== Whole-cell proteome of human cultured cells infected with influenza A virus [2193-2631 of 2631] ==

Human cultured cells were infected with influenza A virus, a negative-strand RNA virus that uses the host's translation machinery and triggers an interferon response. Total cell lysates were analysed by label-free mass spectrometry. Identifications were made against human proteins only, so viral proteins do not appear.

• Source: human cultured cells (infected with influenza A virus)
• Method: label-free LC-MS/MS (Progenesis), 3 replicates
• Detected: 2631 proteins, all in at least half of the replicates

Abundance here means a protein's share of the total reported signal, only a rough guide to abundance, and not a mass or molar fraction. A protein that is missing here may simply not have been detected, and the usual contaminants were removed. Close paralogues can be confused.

MYEF2 [Q9P2K5]: 10 ppm; CLCC1 [Q96S66]: 10 ppm; DDX49 [Q9Y6V7]: 10 ppm; PYM1 [Q9BRP8]: 9.9 ppm; DENR [O43583]: 9.9 ppm; MT-ND4 [P03905]: 9.9 ppm; MNAT1 [P51948]: 9.9 ppm; AGPAT5 [Q9NUQ2]: 9.9 ppm; MRPL15 [Q9P015]: 9.9 ppm; SNX1 [Q13596]: 9.6 ppm; ATP2C1 [P98194]: 9.6 ppm; KPNA1 [P52294]: 9.5 ppm; PHAX [Q9H814]: 9.5 ppm; PAPSS2 [O95340]: 9.5 ppm.
ATP5MJ [P56378]: 9.4 ppm; TCIRG1 [Q13488]: 9.4 ppm; ELOVL1 [Q9BW60]: 9.3 ppm; NCBP3 [Q53F19]: 9.2 ppm; DNAJC2 [Q99543]: 9.2 ppm; STAM [Q92783]: 9.2 ppm; RHOT2 [Q8IXI1]: 9.2 ppm; RPRD1A [Q96P16]: 9.2 ppm; SNX2 [O60749]: 9.2 ppm; SLC16A2 [P36021]: 9.2 ppm; ACTBL2 [Q562R1]: 9.2 ppm; MIA3 [Q5JRA6]: 9.1 ppm; SLC35A4 [L0R6Q1]: 9.1 ppm; ADK [P55263]: 9.1 ppm.
MRPL3 [P09001]: 9.1 ppm; SLC29A1 [Q99808]: 9 ppm; EIF4E2 [O60573]: 9 ppm; PRKACA [P17612]: 9 ppm; ASPSCR1 [Q9BZE9]: 9 ppm; TPRKB [Q9Y3C4]: 8.9 ppm; HS2ST1 [Q7LGA3]: 8.9 ppm; MRPS10 [P82664]: 8.8 ppm; PSME3IP1 [Q9GZU8]: 8.8 ppm; RMDN1/MERTK [Q96DB5]: 8.8 ppm; SAR1B [Q9Y6B6]: 8.8 ppm; SNTB2 [Q13425]: 8.7 ppm; ACOT7 [O00154]: 8.7 ppm; SPNS1 [Q9H2V7]: 8.7 ppm.
PRAF2 [O60831]: 8.7 ppm; RIOX2 [Q8IUF8]: 8.7 ppm; SLC12A2 [P55011]: 8.7 ppm; CDKN2AIP [Q9NXV6]: 8.6 ppm; GTF2E2 [P29084]: 8.6 ppm; PPP1R18 [Q6NYC8]: 8.5 ppm; ATP6AP2 [O75787]: 8.5 ppm; ATPAF2 [Q8N5M1]: 8.5 ppm; RBPMS [Q93062]: 8.5 ppm; PCM1 [Q15154]: 8.5 ppm; CPPED1 [Q9BRF8]: 8.4 ppm; TIMM10 [P62072]: 8.4 ppm; CDC16 [Q13042]: 8.4 ppm; TES [Q9UGI8]: 8.4 ppm.
KIF4A [O95239]: 8.4 ppm; PDS5B [Q9NTI5]: 8.4 ppm; CYB5R1 [Q9UHQ9]: 8.3 ppm; FADD [Q13158]: 8.3 ppm; SMARCC1 [Q92922]: 8.3 ppm; AAAS [Q9NRG9]: 8.3 ppm; ABCC2 [Q92887]: 8.2 ppm; RHOT1 [Q8IXI2]: 8.2 ppm; GPS1 [Q13098]: 8.2 ppm; ANO10 [Q9NW15]: 8.2 ppm; MRPS5 [P82675]: 8.2 ppm; SDF4 [Q9BRK5]: 8.1 ppm; NELFE [P18615]: 8.1 ppm; SCYL2 [Q6P3W7]: 8.1 ppm.
POLDIP3 [Q9BY77]: 8.1 ppm; MMS19 [Q96T76]: 8 ppm; TNFRSF10A [O00220]: 8 ppm; TCF25 [Q9BQ70]: 8 ppm; TXNDC15 [Q96J42]: 8 ppm; WAC [Q9BTA9]: 8 ppm; CYFIP1 [Q7L576]: 8 ppm; SLC27A2 [O14975]: 8 ppm; PNKP [Q96T60]: 8 ppm; PMVK [Q15126]: 7.9 ppm; TYSND1 [Q2T9J0]: 7.9 ppm; SPECC1 [Q5M775]: 7.9 ppm; RBBP6 [Q7Z6E9]: 7.9 ppm; LSS [P48449]: 7.8 ppm.
PINX1 [Q96BK5]: 7.8 ppm; XPOT [O43592]: 7.8 ppm; RBM12B [Q8IXT5]: 7.7 ppm; SHMT1 [P34896]: 7.7 ppm; HAX1 [O00165]: 7.7 ppm; RHOF [Q9HBH0]: 7.7 ppm; VTI1A [Q96AJ9]: 7.7 ppm; SCRN1 [Q12765]: 7.6 ppm; PBXIP1 [Q96AQ6]: 7.6 ppm; SLC4A7 [Q9Y6M7]: 7.6 ppm; ISG15 [P05161]: 7.6 ppm; CTNNBL1 [Q8WYA6]: 7.6 ppm; ZDHHC13 [Q8IUH4]: 7.5 ppm; ZNF574 [Q6ZN55]: 7.5 ppm.
MUL1 [Q969V5]: 7.5 ppm; TRIM47 [Q96LD4]: 7.5 ppm; BMS1 [Q14692]: 7.5 ppm; DBT [P11182]: 7.4 ppm; AP3D1 [O14617]: 7.4 ppm; URB2 [Q14146]: 7.4 ppm; GPC1 [P35052]: 7.4 ppm; POLR1E [Q9GZS1]: 7.3 ppm; UNC45A [Q9H3U1]: 7.3 ppm; MSI2 [Q96DH6]: 7.3 ppm; PDP1 [Q9P0J1]: 7.3 ppm; EMC8 [O43402]: 7.2 ppm; CLIP1 [P30622]: 7.2 ppm; SLC27A4 [Q6P1M0]: 7.2 ppm.
ZNF24 [P17028]: 7.2 ppm; MRPL16 [Q9NX20]: 7.2 ppm; POP1 [Q99575]: 7.2 ppm; ADPRS [Q9NX46]: 7.2 ppm; PRKCI [P41743]: 7.1 ppm; AGRN [O00468]: 7.1 ppm; PLBD2 [Q8NHP8]: 7.1 ppm; CETN2 [P41208]: 7.1 ppm; CANT1 [Q8WVQ1]: 7.1 ppm; MTFR1 [Q15390]: 7.1 ppm; RPS6KA3 [P51812]: 7 ppm; FTH1 [P02794]: 6.9 ppm; C3orf38 [Q5JPI3]: 6.9 ppm; ARHGEF1 [Q92888]: 6.9 ppm.
TMF1 [P82094]: 6.8 ppm; SGPP1 [Q9BX95]: 6.8 ppm; ANXA6 [P08133]: 6.8 ppm; LEMD2 [Q8NC56]: 6.7 ppm; FHL1 [Q13642]: 6.7 ppm; METTL1 [Q9UBP6]: 6.7 ppm; FLYWCH2 [Q96CP2]: 6.7 ppm; SRPK1 [Q96SB4]: 6.6 ppm; C11orf98 [E9PRG8]: 6.6 ppm; CARM1 [Q86X55]: 6.6 ppm; ZNF579 [Q8NAF0]: 6.6 ppm; CPNE1 [Q99829]: 6.6 ppm; BCS1L [Q9Y276]: 6.6 ppm; POLR1A [O95602]: 6.5 ppm.
RAB43 [Q86YS6]: 6.5 ppm; UBR7 [Q8N806]: 6.5 ppm; CEP170 [Q5SW79]: 6.5 ppm; EXOC8 [Q8IYI6]: 6.5 ppm; DLGAP4 [Q9Y2H0]: 6.5 ppm; EXOC7 [Q9UPT5]: 6.5 ppm; DRG1 [Q9Y295]: 6.5 ppm; L2HGDH [Q9H9P8]: 6.4 ppm; UTP20 [O75691]: 6.3 ppm; MTUS1 [Q9ULD2]: 6.3 ppm; HEATR3 [Q7Z4Q2]: 6.3 ppm; CDC42BPB [Q9Y5S2]: 6.3 ppm; ENSA [O43768]: 6.3 ppm; YTHDF2 [Q9Y5A9]: 6.2 ppm.
COA1 [Q9GZY4]: 6.2 ppm; PLD3 [Q8IV08]: 6.2 ppm; ARMC10 [Q8N2F6]: 6.2 ppm; TMEM127 [O75204]: 6.2 ppm; MELTF [P08582]: 6.1 ppm; ACSF2 [Q96CM8]: 6.1 ppm; MRM1 [Q6IN84]: 6.1 ppm; TIGAR [Q9NQ88]: 6 ppm; RSRC2 [Q7L4I2]: 6 ppm; LSG1 [Q9H089]: 6 ppm; SLC30A5 [Q8TAD4]: 6 ppm; SLC4A1AP [Q9BWU0]: 6 ppm; HRAS [P01112]: 5.9 ppm; GOPC [Q9HD26]: 5.9 ppm.
TMEM214 [Q6NUQ4]: 5.9 ppm; RIC8A [Q9NPQ8]: 5.9 ppm; GTF3C5 [Q9Y5Q8]: 5.9 ppm; NMNAT1 [Q9HAN9]: 5.9 ppm; MAN1B1 [Q9UKM7]: 5.9 ppm; MLYCD [O95822]: 5.9 ppm; PLS1 [Q14651]: 5.9 ppm; PPP6R3 [Q5H9R7]: 5.8 ppm; LDAH [Q9H6V9]: 5.8 ppm; SLC7A11 [Q9UPY5]: 5.8 ppm; SIRPB1 [Q5TFQ8]: 5.8 ppm; RNF121 [Q9H920]: 5.8 ppm; HPGD [P15428]: 5.8 ppm; SLC25A12 [O75746]: 5.8 ppm.
UACA [Q9BZF9]: 5.7 ppm; RBM26 [Q5T8P6]: 5.7 ppm; TRUB1 [Q8WWH5]: 5.7 ppm; PI4K2A [Q9BTU6]: 5.7 ppm; HSDL1 [Q3SXM5]: 5.7 ppm; LRRC8A [Q8IWT6]: 5.7 ppm; TSR1 [Q2NL82]: 5.6 ppm; MYO1E/MYO1F [Q12965]: 5.6 ppm; LNPEP [Q9UIQ6]: 5.6 ppm; DIAPH1 [O60610]: 5.6 ppm; MTFR1L [Q9H019]: 5.6 ppm; PIGT [Q969N2]: 5.6 ppm; CFDP1 [Q9UEE9]: 5.5 ppm; USP15 [Q9Y4E8]: 5.5 ppm.
RMDN3 [Q96TC7]: 5.5 ppm; AFF4 [Q9UHB7]: 5.5 ppm; IWS1 [Q96ST2]: 5.5 ppm; UBQLN2 [Q9UHD9]: 5.5 ppm; AFDN [P55196]: 5.4 ppm; ANO6 [Q4KMQ2]: 5.4 ppm; TDRKH [Q9Y2W6]: 5.4 ppm; PITPNB/PITPNA [P48739]: 5.4 ppm; CHAMP1 [Q96JM3]: 5.4 ppm; MLPH [Q9BV36]: 5.4 ppm; GSS [P48637]: 5.4 ppm; SUPV3L1 [Q8IYB8]: 5.3 ppm; UBA6 [A0AVT1]: 5.3 ppm; P3H1 [Q32P28]: 5.3 ppm.
SCFD2 [Q8WU76]: 5.3 ppm; TMTC3 [Q6ZXV5]: 5.3 ppm; WASL [O00401]: 5.2 ppm; RRP8 [O43159]: 5.2 ppm; MIPEP [Q99797]: 5.2 ppm; SNX9 [Q9Y5X1]: 5.2 ppm; ARL3 [P36405]: 5.2 ppm; TAP2 [Q03519]: 5.1 ppm; SENP3 [Q9H4L4]: 5.1 ppm; SPTLC2 [O15270]: 5.1 ppm; EPN2 [O95208]: 5.1 ppm; MED1 [Q15648]: 5 ppm; CHAF1B [Q13112]: 5 ppm; POLR3C [Q9BUI4]: 5 ppm.
TNFRSF10D [Q9UBN6]: 5 ppm; ACAT2 [Q9BWD1]: 4.9 ppm; PAK2 [Q13177]: 4.9 ppm; ALDH16A1 [Q8IZ83]: 4.9 ppm; VPS45 [Q9NRW7]: 4.8 ppm; KIFC1 [Q9BW19]: 4.8 ppm; TFAM [Q00059]: 4.8 ppm; RBM19 [Q9Y4C8]: 4.8 ppm; ZC3HC1 [Q86WB0]: 4.8 ppm; KDM3B [Q7LBC6]: 4.8 ppm; NSUN5 [Q96P11]: 4.7 ppm; CMBL [Q96DG6]: 4.7 ppm; KIAA2013 [Q8IYS2]: 4.7 ppm; PPP6C [O00743]: 4.7 ppm.
GTF2A2 [P52657]: 4.7 ppm; LARP7 [Q4G0J3]: 4.7 ppm; MDC1 [Q14676]: 4.7 ppm; ARIH1 [Q9Y4X5]: 4.6 ppm; DNAJC13 [O75165]: 4.6 ppm; CUL2 [Q13617]: 4.6 ppm; PAXBP1 [Q9Y5B6]: 4.6 ppm; NT5C3A [Q9H0P0]: 4.6 ppm; RBM28 [Q9NW13]: 4.6 ppm; NPEPL1 [Q8NDH3]: 4.5 ppm; PEX19 [P40855]: 4.5 ppm; TRIP12 [Q14669]: 4.5 ppm; SUGP2 [Q8IX01]: 4.5 ppm; VPS4B [O75351]: 4.5 ppm.
GTF3C3 [Q9Y5Q9]: 4.4 ppm; VCPIP1 [Q96JH7]: 4.4 ppm; PRPF38B [Q5VTL8]: 4.4 ppm; MAP2K3 [P46734]: 4.4 ppm; SDHD [O14521]: 4.3 ppm; DDX51 [Q8N8A6]: 4.3 ppm; TAOK1 [Q7L7X3]: 4.3 ppm; MYLK/MAPK13/MYLK2 [Q15746]: 4.3 ppm; SCLY [Q96I15]: 4.3 ppm; NUMB [P49757]: 4.2 ppm; RFC3 [P40938]: 4.2 ppm; ABCB7 [O75027]: 4.2 ppm; PRPS2 [P11908]: 4.2 ppm; PPP1R9A [Q9ULJ8]: 4.2 ppm.
GPRC5C [Q9NQ84]: 4.1 ppm; PBK [Q96KB5]: 4.1 ppm; EXOC5 [O00471]: 4.1 ppm; OGA [O60502]: 4.1 ppm; SVIL [O95425]: 4 ppm; DDX50 [Q9BQ39]: 4 ppm; FNBP4 [Q8N3X1]: 4 ppm; ARMCX3 [Q9UH62]: 4 ppm; NBN [O60934]: 4 ppm; TRIP10 [Q15642]: 3.9 ppm; SEC24B [O95487]: 3.9 ppm; TMEM30A [Q9NV96]: 3.9 ppm; UBXN1 [Q04323]: 3.9 ppm; AGO2 [Q9UKV8]: 3.9 ppm.
MAZ [P56270]: 3.9 ppm; GTPBP10 [A4D1E9]: 3.8 ppm; URI1 [O94763]: 3.8 ppm; GCLC [P48506]: 3.8 ppm; RABL3 [Q5HYI8]: 3.8 ppm; AHCTF1 [Q8WYP5]: 3.8 ppm; ORC4 [O43929]: 3.8 ppm; POLR2D [O15514]: 3.7 ppm; ATP6V1H [Q9UI12]: 3.7 ppm; TSKU [Q8WUA8]: 3.7 ppm; USP9X [Q93008]: 3.7 ppm; TERF2 [Q15554]: 3.7 ppm; LRWD1 [Q9UFC0]: 3.6 ppm; TOR3A [Q9H497]: 3.6 ppm.
ABCC4 [O15439]: 3.6 ppm; RBM6 [P78332]: 3.5 ppm; CSNK1G1 [Q9HCP0]: 3.5 ppm; VAC14 [Q08AM6]: 3.4 ppm; PYGL [P06737]: 3.4 ppm; LEMD3 [Q9Y2U8]: 3.4 ppm; PRORP [O15091]: 3.4 ppm; ADD1 [P35611]: 3.4 ppm; ATP7A [Q04656]: 3.3 ppm; UFC1 [Q9Y3C8]: 3.3 ppm; TUBB2B [Q9BVA1]: 3.3 ppm; CREBBP [Q92793]: 3.3 ppm; H2AC18 [Q6FI13]: 3.3 ppm; STX6 [O43752]: 3.3 ppm.
NAGK [Q9UJ70]: 3.3 ppm; STXBP1 [P61764]: 3.3 ppm; DNM2 [P50570]: 3.3 ppm; ETFDH [Q16134]: 3.2 ppm; PPM1B [O75688]: 3.2 ppm; PRPSAP2 [O60256]: 3.2 ppm; CPD [O75976]: 3.2 ppm; SRPRA [P08240]: 3.2 ppm; NDUFAF7 [Q7L592]: 3.2 ppm; AKAP8 [O43823]: 3.2 ppm; IFIT5 [Q13325]: 3.1 ppm; CAB39 [Q9Y376]: 3.1 ppm; C3 [P01024]: 3.1 ppm; P3H3 [Q8IVL6]: 3.1 ppm.
ELL [P55199]: 3 ppm; NSRP1 [Q9H0G5]: 3 ppm; GATAD2A [Q86YP4]: 3 ppm; KRAS [P01116]: 3 ppm; LAMA5 [O15230]: 2.9 ppm; ACSF3 [Q4G176]: 2.9 ppm; POLR1B [Q9H9Y6]: 2.9 ppm; SLK [Q9H2G2]: 2.8 ppm; MED19 [A0JLT2]: 2.8 ppm; STX18 [Q9P2W9]: 2.8 ppm; CDK5 [Q00535]: 2.8 ppm; CAMK2G [Q13555]: 2.7 ppm; BAZ1A [Q9NRL2]: 2.7 ppm; ERCC1 [P07992]: 2.7 ppm.
LYN [P07948]: 2.7 ppm; EP300 [Q09472]: 2.7 ppm; PRPF18 [Q99633]: 2.6 ppm; YES1 [P07947]: 2.6 ppm; CXXC1 [Q9P0U4]: 2.5 ppm; PRMT3 [O60678]: 2.5 ppm; REPIN1 [Q9BWE0]: 2.5 ppm; SORD [Q00796]: 2.5 ppm; SERPINB8 [P50452]: 2.5 ppm; DDX31 [Q9H8H2]: 2.4 ppm; FNDC3B [Q53EP0]: 2.4 ppm; VEZT [Q9HBM0]: 2.3 ppm; RBMXL1 [Q96E39]: 2.3 ppm; PIP4K2C [Q8TBX8]: 2.3 ppm.
OSBPL9 [Q96SU4]: 2.3 ppm; PLXNB2 [O15031]: 2.2 ppm; RRP36 [Q96EU6]: 2.2 ppm; MYO5A [Q9Y4I1]: 2.2 ppm; DLG1 [Q12959]: 2.2 ppm; MTIF3 [Q9H2K0]: 2.1 ppm; AURKB [Q96GD4]: 2.1 ppm; PPP2R5D [Q14738]: 2.1 ppm; ABT1 [Q9ULW3]: 2.1 ppm; MECR [Q9BV79]: 2.1 ppm; ARFRP1 [Q13795]: 2.1 ppm; CIZ1 [Q9ULV3]: 2 ppm; LRRC8E [Q6NSJ5]: 2 ppm; SH3BP4 [Q9P0V3]: 2 ppm.
HSF1 [Q00613]: 2 ppm; PPP2R5E [Q16537]: 1.9 ppm; RBM33 [Q96EV2]: 1.9 ppm; ERCC4 [Q92889]: 1.8 ppm; ZNF609 [O15014]: 1.8 ppm; INTS5 [Q6P9B9]: 1.8 ppm; PNPLA6 [Q8IY17]: 1.8 ppm; MAPK3 [P27361]: 1.8 ppm; EHMT1 [Q9H9B1]: 1.7 ppm; IGF2BP2 [Q9Y6M1]: 1.7 ppm; ANKFY1 [Q9P2R3]: 1.7 ppm; RILPL1 [Q5EBL4]: 1.7 ppm; NCOA6 [Q14686]: 1.7 ppm; MACROH2A2 [Q9P0M6]: 1.6 ppm.
STBD1 [O95210]: 1.6 ppm; TMEM87A [Q8NBN3]: 1.6 ppm; GNB4 [Q9HAV0]: 1.5 ppm; DAPK3 [O43293]: 1.5 ppm; HAGH [Q16775]: 1.5 ppm; GTF3C2 [Q8WUA4]: 1.5 ppm; URB1 [O60287]: 1.5 ppm; FKBP15 [Q5T1M5]: 1.5 ppm; SLC25A17 [O43808]: 1.5 ppm; TLK1 [Q9UKI8]: 1.5 ppm; LRRC14 [Q15048]: 1.4 ppm; NME6 [O75414]: 1.4 ppm; CHD1 [O14646]: 1.4 ppm; RFX5 [P48382]: 1.4 ppm.
VPS4A [Q9UN37]: 1.4 ppm; REEP4 [Q9H6H4]: 1.4 ppm; CHMP2A/BCO1 [O43633]: 1.4 ppm; SNAP29 [O95721]: 1.4 ppm; STK26 [Q9P289]: 1.4 ppm; FRYL [O94915]: 1.4 ppm; LENG8 [Q96PV6]: 1.3 ppm; SRPK2 [P78362]: 1.3 ppm; AKR1C1 [Q04828]: 1.3 ppm; MED23 [Q9ULK4]: 1.3 ppm; MYO6 [Q9UM54]: 1.2 ppm; CHD9 [Q3L8U1]: 1.2 ppm; FBXL18 [Q96ME1]: 1.2 ppm; VPS51 [Q9UID3]: 1.2 ppm.
TAF5 [Q15542]: 1.2 ppm; PPFIA1 [Q13136]: 1.2 ppm; CDR2L [Q86X02]: 1.2 ppm; MASTL [Q96GX5]: 1.1 ppm; ITCH [Q96J02]: 1.1 ppm; RAB2B [Q8WUD1]: 1.1 ppm; RAP2C [Q9Y3L5]: 1 ppm; ZNF280C [Q8ND82]: 0.96 ppm; MYO19 [Q96H55]: 0.94 ppm; FANCD2 [Q9BXW9]: 0.9 ppm; KIDINS220 [Q9ULH0]: 0.85 ppm; RAB12 [Q6IQ22]: 0.84 ppm; RAB3GAP2 [Q9H2M9]: 0.83 ppm; C17orf75 [Q9HAS0]: 0.78 ppm.
FOCAD [Q5VW36]: 0.76 ppm; DHX40 [Q8IX18]: 0.74 ppm; MDN1 [Q9NU22]: 0.73 ppm; SYNE2 [Q8WXH0]: 0.72 ppm; SMARCAL1 [Q9NZC9]: 0.66 ppm; CHD1L [Q86WJ1]: 0.65 ppm; DCUN1D5 [Q9BTE7]: 0.6 ppm; MINK1 [Q8N4C8]: 0.58 ppm; SMC5 [Q8IY18]: 0.54 ppm; BLM [P54132]: 0.53 ppm; EVPL [Q92817]: 0.51 ppm; BPTF [Q12830]: 0.51 ppm; SLC7A6 [Q92536]: 0.51 ppm; LRRC1 [Q9BTT6]: 0.5 ppm.
HACD2 [Q6Y1H2]: 0.5 ppm; BAZ2A [Q9UIF9]: 0.42 ppm; AARS2 [Q5JTZ9]: 0.38 ppm; JMJD1C [Q15652]: 0.27 ppm; CIAO3 [Q9H6Q4]: 0.24 ppm.